Putative glutathione-specific gamma-glutamylcyclotransferase 2 (Chac2), Rattus norvegicus [Q641Z5]

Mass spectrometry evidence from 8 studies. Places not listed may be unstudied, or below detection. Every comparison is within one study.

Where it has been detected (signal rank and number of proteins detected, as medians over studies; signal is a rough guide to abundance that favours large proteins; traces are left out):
prostate: no. 2100 of 3900 (1 study)
liver: no. 3400 of 5900 (2 studies, 2400 to 4300)
spinal cord: no. 4100 of 7100 (1 study)
cultured neuronal cells: no. 4100 of 6300 (1 study)
frontal cortex: no. 4300 of 6700 (1 study)
INS-1E cells: no. 5600 of 10000 (1 study)

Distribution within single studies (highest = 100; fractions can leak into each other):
fractions of INS-1E cells: cytoplasm 100, whole 32

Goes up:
ATG5 knockout vs wild type — rat PC12 cells (total cell lysate) — 1.7× (n=3)

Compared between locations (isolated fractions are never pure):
cytoplasm vs total lysate — Rattus norvegicus INS-1E cells — 2.4× higher (n=3)
membrane fraction vs total lysate — Rattus norvegicus INS-1E cells — quantified only in total (n=3)